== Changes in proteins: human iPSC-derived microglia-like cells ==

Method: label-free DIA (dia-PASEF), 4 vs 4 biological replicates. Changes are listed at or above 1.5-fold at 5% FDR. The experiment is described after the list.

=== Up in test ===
Gene,Accession,Fold change,Consistent replicates,q
H2AC20/H2AC18,Q16777,6.1-fold,4/4,0.002
SRGN,P10124,3.7-fold,4/4,1e-06
ASAP2,O43150,3.2-fold,4/4,0.001
TMSB4X,P62328,3.1-fold,4/4,0.02
C19orf25,Q9UFG5,3-fold,4/4,0.04
SLAMF8,Q9P0V8,2.9-fold,4/4,0.0005
KMO,O15229,2.7-fold,4/4,0.003
HMGN3,Q15651,2.7-fold,4/4,0.004
CD44,P16070,2.6-fold,4/4,3e-05
CD38,P28907,2.5-fold,4/4,0.007
TLR8,Q9NR97,2.2-fold,4/4,0.0003
ANPEP,P15144,2.2-fold,4/4,0.0001
FCGR3A,P08637,2.2-fold,4/4,0.001
CYP27A1,Q02318,2.2-fold,4/4,0.0004
PRNP,P04156,2.1-fold,4/4,0.0006
CES1,P23141,2.1-fold,4/4,0.0006
ASAP3,Q8TDY4,2.1-fold,4/4,0.01
SEMA4A,Q9H3S1,2-fold,4/4,0.03
CD163,Q86VB7,2-fold,4/4,0.0003
TMEM176B,Q3YBM2,2-fold,4/4,0.01
LILRB2,Q8N423,1.9-fold,4/4,0.004
JAK3,P52333,1.9-fold,4/4,0.003
CHI3L1,P36222,1.9-fold,4/4,0.0008
CDC42SE2,Q9NRR3,1.9-fold,4/4,0.05
RNF185,Q96GF1,1.9-fold,4/4,0.01
FAU,P62861,1.9-fold,4/4,0.03
ADA,P00813,1.9-fold,4/4,0.001
MPEG1,Q2M385,1.9-fold,4/4,0.005
NRP1,O14786,1.8-fold,4/4,0.01
CD14,P08571,1.8-fold,4/4,0.0005
IL21R,Q9HBE5,1.8-fold,4/4,0.04
RPL29,P47914,1.8-fold,4/4,0.04
CD163L1,Q9NR16,1.8-fold,4/4,0.03
TMA7,Q9Y2S6,1.8-fold,4/4,0.002
TIFAB,Q6ZNK6,1.8-fold,4/4,0.002
CCDC12,Q8WUD4,1.7-fold,4/4,0.02
ZC3H12D,A2A288,1.7-fold,4/4,0.03
ARG2,P78540,1.7-fold,4/4,0.01
LRRC25,Q8N386,1.7-fold,4/4,0.004
FCER1G,P30273,1.7-fold,4/4,0.02
IFIH1,Q9BYX4,1.7-fold,4/4,0.03
MZT2B/MZT2A,Q6NZ67,1.7-fold,4/4,0.04
CEBPB,P17676,1.7-fold,4/4,0.02
PROCR,Q9UNN8,1.6-fold,4/4,0.03
DYNLRB2/DYNLRB1,Q8TF09,1.6-fold,4/4,0.01
RPL39/RPL39P5,P62891,1.6-fold,4/4,0.04
FCGRT,P55899,1.6-fold,4/4,0.001
SLC2A6,Q9UGQ3,1.6-fold,4/4,0.002
PIK3AP1,Q6ZUJ8,1.6-fold,4/4,0.0006
STAT1,P42224,1.6-fold,4/4,0.04
TNS3,Q68CZ2,1.6-fold,4/4,0.002
C2orf49,Q9BVC5,1.6-fold,4/4,0.03
LAMTOR4,Q0VGL1,1.6-fold,4/4,0.03
RPL6,Q02878,1.6-fold,4/4,0.007
GAS7,O60861,1.6-fold,4/4,0.0005
EBI3,Q14213,1.6-fold,4/4,0.009
CRYBG1,Q9Y4K1,1.6-fold,4/4,0.005
SEC11C,Q9BY50,1.6-fold,4/4,0.01
CD4,P01730,1.5-fold,4/4,0.001
SNX20,Q7Z614,1.5-fold,4/4,0.03
LACC1,Q8IV20,1.5-fold,4/4,0.002
RETN,Q9HD89,1.5-fold,4/4,0.008
HCK,P08631,1.5-fold,4/4,0.001
GPR84,Q9NQS5,1.5-fold,4/4,0.002
DMXL2,Q8TDJ6,1.5-fold,4/4,0.002
SGTB,Q96EQ0,1.5-fold,4/4,0.02
S100B,P04271,1.5-fold,4/4,0.02
NFKB2,Q00653,1.5-fold,4/4,0.0008
ATP5IF1,Q9UII2,1.5-fold,4/4,0.005

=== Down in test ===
Gene name,Accession,Fold change,Consistent replicates,q
SHROOM3,Q8TF72,4.4-fold,4/4,0.05
ARG1,P05089,3.2-fold,4/4,0.007
SELENBP1,Q13228,2.8-fold,4/4,0.01
GPSM3,Q9Y4H4,2.6-fold,3/3,0.02
CRYZ,Q08257,2.5-fold,4/4,0.03
PEG10,Q86TG7,2.4-fold,4/4,0.03
DRAM2,Q6UX65,2.2-fold,4/4,0.04
BHMT,Q93088,2.2-fold,4/4,0.02
ALDH8A1,Q9H2A2,2.2-fold,4/4,0.01
B3GNT5,Q9BYG0,2.1-fold,4/4,0.02
CXCR4,P61073,2.1-fold,3/3,0.04
CCL22,O00626,2.1-fold,4/4,0.02
SYF2,O95926,2.1-fold,4/4,0.01
UPB1,Q9UBR1,2.1-fold,4/4,0.03
COL10A1,Q03692,2.1-fold,4/4,0.006
MYO1A,Q9UBC5,2-fold,4/4,0.02
LIPG,Q9Y5X9,2-fold,4/4,0.03
ALDOB,P05062,2-fold,4/4,0.03
ALDH1A1,P00352,2-fold,4/4,0.002
HGD,Q93099,2-fold,4/4,0.03
APCS,P02743,2-fold,4/4,0.02
CP,P00450,2-fold,4/4,0.005
TNFSF13,O75888,2-fold,4/4,0.005
CFB,P00751,2-fold,4/4,0.02
BGN,P21810,1.9-fold,4/4,0.04
HMGCS2,P54868,1.9-fold,4/4,0.03
PCBP4,P57723,1.9-fold,4/4,0.04
PLOD2,O00469,1.9-fold,4/4,0.03
FN1,P02751,1.9-fold,4/4,0.03
OLFML3,Q9NRN5,1.9-fold,4/4,0.02
LAMB4,A4D0S4,1.9-fold,4/4,0.01
HSP90AB4P,Q58FF6,1.8-fold,4/4,0.04
LONRF1,Q17RB8,1.8-fold,4/4,0.04
FKBP10,Q96AY3,1.8-fold,4/4,0.03
IL34,Q6ZMJ4,1.8-fold,4/4,0.02
LRP2,P98164,1.8-fold,4/4,0.008
APOE,P02649,1.8-fold,4/4,0.001
NME2P1,O60361,1.8-fold,4/4,0.05
MVB12B,Q9H7P6,1.8-fold,4/4,0.02
MAPK8IP3,Q9UPT6,1.8-fold,4/4,0.04
COL6A1,P12109,1.8-fold,4/4,0.01
PPFIBP1,Q86W92,1.8-fold,4/4,0.02
MFGE8,Q08431,1.8-fold,4/4,0.03
SSR1,P43307,1.8-fold,4/4,0.02
MFNG,O00587,1.8-fold,4/4,0.03
LAMA2,P24043,1.7-fold,4/4,0.02
SPARC,P09486,1.7-fold,4/4,0.02
CFI,P05156,1.7-fold,4/4,0.002
GATA4,P43694,1.7-fold,4/4,0.02
ACAD11,Q709F0,1.7-fold,4/4,0.05
ERVK-10/HERVK_113/ERVK-7,P10265,1.7-fold,4/4,0.03
NID2,Q14112,1.7-fold,4/4,0.02
GBA3,Q9H227,1.7-fold,4/4,0.01
ESCO1,Q5FWF5,1.7-fold,4/4,0.02
COL6A2,P12110,1.7-fold,4/4,0.02
ALDH5A1,P51649,1.7-fold,4/4,0.04
TOP2A,P11388,1.7-fold,4/4,0.03
CD276,Q5ZPR3,1.7-fold,4/4,0.03
GPX3,P22352,1.7-fold,4/4,0.03
CAPN6,Q9Y6Q1,1.7-fold,4/4,0.02
UGDH,O60701,1.7-fold,4/4,0.01
CX3CL1,P78423,1.7-fold,4/4,0.04
F13A1,P00488,1.7-fold,4/4,0.05
OTC,P00480,1.7-fold,4/4,0.03
MAP1B,P46821,1.7-fold,3/3,0.04
COL4A1,P02462,1.7-fold,4/4,0.04
HSPG2,P98160,1.7-fold,4/4,0.02
SLC2A5,P22732,1.6-fold,4/4,0.007
TGFB1,P01137,1.6-fold,4/4,0.002
FLNB,O75369,1.6-fold,4/4,0.0004
ITGAM,P11215,1.6-fold,4/4,0.0006
CSNK2B,P67870,1.6-fold,4/4,0.002
NUCKS1,Q9H1E3,1.6-fold,4/4,0.03
FLNC,Q14315,1.6-fold,4/4,0.005
SIAE,Q9HAT2,1.6-fold,4/4,0.002
GCAT,O75600,1.6-fold,4/4,0.03
DMGDH,Q9UI17,1.6-fold,4/4,0.04
ASL,P04424,1.6-fold,4/4,0.001
DPP7,Q9UHL4,1.5-fold,4/4,0.005
NID1,P14543,1.5-fold,4/4,0.02
RNASE6,Q93091,1.5-fold,4/4,0.001
KLHL15,Q96M94,1.5-fold,4/4,0.04
RNASET2,O00584,1.5-fold,4/4,0.005
BRF1,Q92994,1.5-fold,4/4,0.05
HLA-DPA1,P20036,1.5-fold,4/4,0.009
ADGRE5,P48960,1.5-fold,4/4,0.04
KDELR2,P33947,1.5-fold,4/4,0.04
MYH14,Q7Z406,1.5-fold,4/4,0.05

The comparison: 1000 nM PTN vs untreated. Human iPSC-derived microglia-like cells were exposed to 1000 nM recombinant pleiotrophin (PTN) and compared with untreated cells. PTN is a heparin-binding growth factor and cytokine that signals through receptors such as PTPRZ1, ALK and syndecans. In Alzheimer's model mice, PTN is made by astrocytes but accumulates as protein in microglia.

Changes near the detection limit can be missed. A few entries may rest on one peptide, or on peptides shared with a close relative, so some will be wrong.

Immune and activation proteins rise, including CD44, CD38, TLR8, FCGR3A, CD163, LILRB2, JAK3 and NF-kappa-B p100. Arginase-1, CXCR4 and CCL22 fall. Several of the proteins that fall are typical of liver or blood plasma (APCS, ceruloplasmin, complement factor B, ALDOB, BHMT), so part of the decrease may reflect non-microglial cells or medium components in the cultures, and recombinant protein at this dose could carry endotoxin.